**Large ribosomal subunit protein uL6 (rpl-9) in Caenorhabditis elegans**

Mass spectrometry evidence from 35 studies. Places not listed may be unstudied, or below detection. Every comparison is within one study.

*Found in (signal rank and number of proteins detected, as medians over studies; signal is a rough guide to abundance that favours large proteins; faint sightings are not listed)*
* gonad | no. 44 of 2500 (1 study)
* intestine | no. 58 of 2100 (1 study)
* gravid adult | no. 75 of 3400 (1 study)
* larva | no. 75 of 3300 (1 study)
* adult worm | no. 62 of 2100 (1 study)
* whole organism | no. 87 of 3800 (7 studies, 62 to 310)
* embryo | no. 62 of 1900 (1 study)
* whole body | no. 110 of 4900 (10 studies, middle half 63 to 190)
* L4 larva | no. 100 of 3800 (2 studies, 94 to 120)
* whole animal | no. 130 of 4700 (4 studies, 72 to 260)
* young adult | no. 110 of 3000 (4 studies, 77 to 420)
* germline | no. 95 of 720 (1 study)
* whole worm | no. 140 of 1400 (1 study)
* dauer larva | no. 230 of 3100 (1 study)

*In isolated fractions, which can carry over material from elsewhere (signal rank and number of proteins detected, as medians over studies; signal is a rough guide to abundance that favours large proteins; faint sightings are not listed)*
* L4 larva, mitochondria | no. 56 of 5900 (1 study)
* whole animal, polysomes | no. 47 of 2900 (1 study)
* whole animal, insoluble fraction | no. 92 of 3900 (1 study)
* whole-animal lysate, insoluble fraction | no. 140 of 2700 (1 study)
* whole-animal lysate, soluble fraction | no. 200 of 4000 (1 study)

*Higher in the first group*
* L3 larvae (exiting dauer) vs dauer larvae [whole daf-2(e1370) mutant Caenorhabditis elegans larvae]: 3.8x (n=3)
* added Hsp16.2 vs no added chaperone [insoluble fraction of lysate from non-synchronized hsp-17 deletion Caenorhabditis elegans heated at 37 °C]: 2.1x (n=4)

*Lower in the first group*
* adult day 10 vs adult day 1 [single whole adult Caenorhabditis elegans worms]: 3.5x (n=10)
* adult day 5 vs adult day 1 [single whole adult Caenorhabditis elegans worms]: 3x (n=11)
* day 6 vs day 0, wild type [insoluble protein aggregates from Caenorhabditis elegans]: 1.5x (n=3)
* day 5 vs day 1 of adulthood, wild type [whole adult C. elegans worms]: 2.8x (n=4)
* day 15 vs day 1 of adulthood, wild type [whole adult C. elegans worms]: 3.1x (n=4)
* daf-2(e1370) vs wild type, both at day 15 of adulthood [whole adult C. elegans worms]: 1.8x (n=4)
* tif-1A RNAi vs control RNAi at adult day 12 [whole adult Caenorhabditis elegans worms fed E. coli HT115]: 1.8x (n=5)
* adult day 12 vs adult day 2, both control RNAi [whole adult Caenorhabditis elegans worms fed E. coli HT115]: 2x (n=5)

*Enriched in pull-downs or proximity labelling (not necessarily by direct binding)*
* TurboID::PRG-1 pull-down vs TurboID::PIE-1 3'UTR control [TurboID proximity-labelling pull-downs from adult Caenorhabditis elegans]: 2.5x (n=3)